**Proteins of the extracellular matrix deposited in culture by wild-type neonatal mouse dermal fibroblasts**

Dermal fibroblasts from newborn wild-type mice were grown in culture until they laid down their own extracellular matrix. The cells were then stripped away with a mild detergent and ammonium hydroxide, and the remaining insoluble matrix was solubilized, deglycosylated and digested for mass spectrometry. These wild-type cells are the reference in a study of SPAG17, a protein best known from the central apparatus of motile cilia and sperm flagella.

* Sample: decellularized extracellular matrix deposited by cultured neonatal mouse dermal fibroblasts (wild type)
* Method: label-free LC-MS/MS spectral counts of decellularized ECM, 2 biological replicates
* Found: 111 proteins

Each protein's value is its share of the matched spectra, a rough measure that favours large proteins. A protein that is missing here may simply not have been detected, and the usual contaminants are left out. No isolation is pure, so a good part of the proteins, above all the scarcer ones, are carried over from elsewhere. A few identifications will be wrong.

| symbol | protein name | share (%) | seen in | usual location |
| --- | --- | --- | --- | --- |
| Col6a3 | Collagen alpha-3(VI) chain | 11 | 2/2 |  |
| Fbn1 | Fibrillin-1 | 9.5 | 2/2 | secreted and extracellular space |
| Fn1 | Fibronectin | 7.6 | 2/2 | secreted and extracellular space |
| Col12a1 | Collagen alpha-1(XII) chain | 6.2 | 2/2 | secreted and extracellular space |
| Postn | Periostin | 5.9 | 2/2 | Golgi and secreted |
| Myh9 | Myosin-9 | 5.9 | 2/2 | cytoplasm and cytoskeleton |
| Col1a1 | Collagen alpha-1(I) chain | 3.9 | 2/2 | secreted and extracellular space |
| Col6a1 | Collagen alpha-1(VI) chain | 3.4 | 2/2 | secreted and extracellular space |
| Col6a2 | Collagen alpha-2(VI) chain | 3.1 | 2/2 | secreted and extracellular space |
| Fbn2 | Fibrillin-2 | 3 | 2/2 | secreted and extracellular space |
| Bgn | Biglycan | 2.8 | 2/2 | secreted and extracellular space |
| H4c1 | Histone H4 | 2.7 | 2/2 | nucleus and chromosome |
| Tnc | Tenascin | 2.1 | 2/2 | secreted and extracellular space |
| Actb | Actin, cytoplasmic 1 | 2 | 2/2 | cytoplasm and cytoskeleton |
| H2ax | Histone H2AX | 1.9 | 2/2 | nucleus and chromosome |
| Vim | Vimentin | 1.6 | 2/2 | cytoplasm and cytoskeleton |
| H2bc4 | Histone H2B type 1-C/E/G | 1.4 | 2/2 | nucleus and chromosome |
| Aspn | Asporin | 1.4 | 2/2 | secreted and extracellular space |
| Serpinh1 | Serpin H1 | 1.4 | 2/2 | endoplasmic reticulum |
| Col1a2 | Collagen alpha-2(I) chain | 1.3 | 2/2 | secreted and extracellular space |
| Fbln2 | Fibulin-2 | 1.2 | 2/2 | secreted and extracellular space |
| Lum | Lumican | 1.2 | 2/2 | secreted and extracellular space |
| Prelp | Prolargin | 1.1 | 2/2 | secreted and extracellular space |
| Hspg2 | Basement membrane-specific heparan sulfate proteoglycan core protein | 1 | 2/2 | secreted and extracellular space |
| Myh10 | Myosin-10 | 0.81 | 2/2 | cell projection and lamellipodium |
| Dcn | Decorin | 0.66 | 2/2 | secreted and extracellular space |
| Dpt | Dermatopontin | 0.65 | 2/2 | secreted and extracellular space |
| Thbs1 | Thrombospondin-1 | 0.61 | 2/2 | secreted and cell surface |
| Acta2 | Actin, aortic smooth muscle | 0.58 | 2/2 | cytoplasm and cytoskeleton |
| H3c1 | Histone H3.1 | 0.54 | 2/2 | nucleus and chromosome |
| Emilin1 | EMILIN-1 | 0.54 | 2/2 | secreted and extracellular space |
| Ogn | Mimecan | 0.53 | 2/2 | secreted and extracellular space |
| Lmna | Prelamin-A/C | 0.49 | 2/2 | nucleus and nucleoplasm |
| Tuba1a | Tubulin alpha-1A chain | 0.48 | 2/2 | cytoplasm and cytoskeleton |
| Myl6 | Myosin light polypeptide 6 | 0.47 | 2/2 |  |
| Myl12a | Myosin, light chain 12A, regulatory, non-sarcomeric | 0.44 | 2/2 |  |
| Tubb5 | Tubulin beta-5 chain | 0.44 | 2/2 | cytoplasm and cytoskeleton |
| Rrbp1 | Ribosome-binding protein 1 | 0.31 | 2/2 | endoplasmic reticulum |
| Macroh2a1 | Core histone macro-H2A.1 | 0.31 | 2/2 | nucleus and chromosome |
| H1-4 | Histone H1.4 | 0.3 | 2/2 | nucleus and chromosome |
| Col5a1 | Collagen alpha-1(V) chain | 0.27 | 2/2 | secreted and extracellular space |
| Eef1a1 | Elongation factor 1-alpha 1 | 0.25 | 2/2 | cytoplasm and nucleus |
| Lgals3 | Galectin-3 | 0.25 | 2/2 | cytoplasm and nucleus |
| Myo1c | Unconventional myosin-Ic | 0.24 | 2/2 | cytoplasm and nucleus |
| H2az1 | Histone H2A.Z | 0.23 | 2/2 | nucleus and chromosome |
| Gsn | Gelsolin | 0.22 | 2/2 | cytoplasm and cytoskeleton |
| Mfap2 | Microfibrillar-associated protein 2 | 0.21 | 2/2 | secreted and extracellular space |
| Banf1 | Barrier-to-autointegration factor | 0.21 | 2/2 | nucleus and chromosome |
| Htra1 | Serine protease HTRA1 | 0.2 | 1/2 | cell membrane and secreted |
| Igsf10 | Immunoglobulin superfamily member 10 | 0.2 | 1/2 | secreted |
| Col5a2 | Collagen alpha-2(V) chain | 0.2 | 2/2 | secreted and extracellular space |
| Grn | Progranulin | 0.19 | 2/2 | secreted and lysosome |
| Gapdh | Glyceraldehyde-3-phosphate dehydrogenase | 0.18 | 2/2 | cytoplasm and cytosol |
| Hnrnpu | Heterogeneous nuclear ribonucleoprotein U | 0.18 | 2/2 | nucleus and chromosome |
| H1-5 | Histone H1.5 | 0.17 | 2/2 | nucleus and chromosome |
| H1-0 | Histone H1.0 | 0.16 | 2/2 | nucleus and chromosome |
| Snd1 | Staphylococcal nuclease domain-containing protein 1 | 0.16 | 2/2 | cytoplasm and nucleus |
| Thy1 | Thy-1 membrane glycoprotein | 0.16 | 2/2 | cell membrane |
| Rpl10 | Large ribosomal subunit protein uL16 | 0.16 | 2/2 | cytoplasm |
| Pygb | Glycogen phosphorylase, brain form | 0.15 | 2/2 |  |
| Tgfbi | Transforming growth factor-beta-induced protein ig-h3 | 0.14 | 2/2 | secreted and extracellular space |
| Lgals1 | Galectin-1 | 0.14 | 2/2 | secreted and extracellular space |
| Lgals3bp | Galectin-3-binding protein | 0.13 | 2/2 | secreted and extracellular space |
| H1-1 | Histone H1.1 | 0.13 | 2/2 | nucleus and chromosome |
| Loxl1 | Lysyl oxidase homolog 1 | 0.13 | 2/2 | secreted and extracellular space |
| Efemp2 | EGF-containing fibulin-like extracellular matrix protein 2 | 0.13 | 2/2 | secreted and extracellular space |
| H1-2 | Histone H1.2 | 0.12 | 2/2 | nucleus and chromosome |
| Prss23 | Serine protease 23 | 0.12 | 1/2 | secreted |
| Rpl4 | Large ribosomal subunit protein uL4 | 0.11 | 2/2 | cytoplasm |
| Hmga2 | High mobility group protein HMGI-C | 0.11 | 2/2 | nucleus |
| Hnrnpa3 | Heterogeneous nuclear ribonucleoprotein A3 | 0.1 | 2/2 | nucleus |
| Hadhb | Trifunctional enzyme subunit beta, mitochondrial | 0.094 | 1/2 | mitochondrion and endoplasmic reticulum |
| Hadha | Trifunctional enzyme subunit alpha, mitochondrial | 0.094 | 1/2 | mitochondrion |
| Rcc1 | Regulator of chromosome condensation | 0.094 | 1/2 | nucleus and chromosome |
| Rps2 | Small ribosomal subunit protein uS5 | 0.091 | 2/2 | cytoplasm and nucleus |
| Vcan | Versican core protein | 0.085 | 1/2 | secreted and extracellular space |
| Thbs2 | Thrombospondin-2 | 0.085 | 1/2 |  |
| Rps24 | Small ribosomal subunit protein eS24 | 0.081 | 2/2 | cytoplasm and nucleus |
| Ppia | Peptidyl-prolyl cis-trans isomerase A | 0.074 | 2/2 | cytoplasm and secreted |
| Rps11 | Small ribosomal subunit protein uS17 | 0.074 | 2/2 | cytoplasm and nucleus |
| Rpl23 | Large ribosomal subunit protein uL14 | 0.074 | 2/2 | cytoplasm |
| Slc25a4 | ADP/ATP translocase 1 | 0.074 | 2/2 | mitochondrion and membrane |
| Lgals9 | Galectin-9 | 0.074 | 2/2 | cytoplasm and nucleus |
| Rps5 | Small ribosomal subunit protein uS7 | 0.074 | 2/2 | cytoplasm and nucleus |
| Rps8 | Small ribosomal subunit protein eS8 | 0.074 | 2/2 | cytoplasm and membrane |
| Rps3 | Small ribosomal subunit protein uS3 | 0.074 | 2/2 | cytoplasm and nucleus |
| Stab1 | Stabilin-1 | 0.071 | 1/2 | membrane |
| Col6a6 | Collagen alpha-6(VI) chain | 0.071 | 1/2 | secreted and extracellular space |
| Cct3 | T-complex protein 1 subunit gamma | 0.071 | 1/2 | cytoplasm |
| Atp5f1b | ATP synthase F(1) complex catalytic subunit beta, mitochondrial | 0.068 | 1/2 | mitochondrion |
| Ltbp2 | Latent-transforming growth factor beta-binding protein 2 | 0.068 | 1/2 | secreted and extracellular space |
| Lox | Protein-lysine 6-oxidase | 0.068 | 1/2 | secreted and extracellular space |
| Lrrc17 | Leucine-rich repeat-containing protein 17 | 0.064 | 2/2 | secreted and extracellular space |
| Plec | Plectin | 0.064 | 2/2 | cytoplasm and cytoskeleton |
| Actr3 | Actin-related protein 3 | 0.064 | 2/2 | cytoplasm and cytoskeleton |
| Rps18 | Small ribosomal subunit protein uS13 | 0.057 | 2/2 | cytoplasm |
| Tpm3-rs7 | Tropomyosin 3, related sequence 7 | 0.057 | 2/2 |  |
| Macroh2a2 | Core histone macro-H2A.2 | 0.057 | 2/2 | nucleus and chromosome |
| Htra3 | Serine protease HTRA3 | 0.057 | 2/2 | secreted |
| Rpl6 | Large ribosomal subunit protein eL6 | 0.057 | 2/2 | cytoplasm and cytosol |
| Rpl11 | Large ribosomal subunit protein uL5 | 0.057 | 2/2 | nucleus and nucleolus |
| Rps23 | Small ribosomal subunit protein uS12 | 0.057 | 2/2 | cytoplasm and cytosol |
| Col3a1 | Collagen alpha-1(III) chain | 0.057 | 2/2 | secreted and extracellular space |
| Tnn | Tenascin-N | 0.051 | 1/2 | secreted and extracellular space |
| Atp5f1a | ATP synthase F(1) complex subunit alpha, mitochondrial | 0.051 | 1/2 | mitochondrion and cell membrane |
| Rps4x | Small ribosomal subunit protein eS4 | 0.051 | 1/2 | cytoplasm and nucleus |
| Slit3 | Slit homolog 3 protein | 0.051 | 1/2 | secreted |
| Rpl9 | Large ribosomal subunit protein uL6 | 0.051 | 1/2 | cytoplasm |
| Ltbp1 | Latent-transforming growth factor beta-binding protein 1 | 0.051 | 1/2 | secreted and extracellular space |
| Hspa5 | Endoplasmic reticulum chaperone BiP | 0.051 | 1/2 | endoplasmic reticulum and melanosome |
| Rps3a | Small ribosomal subunit protein eS1 | 0.051 | 1/2 | cytoplasm and nucleus |

Collagen VI chains, fibrillins 1 and 2, fibronectin, collagen XII and periostin lead the list. Several small leucine-rich proteoglycans follow, among them biglycan, asporin, lumican, prolargin, decorin and mimecan. Decellularization leaves some cellular material behind, so nonmuscle myosins, histones, actin and vimentin also rank high and should not be read as matrix components.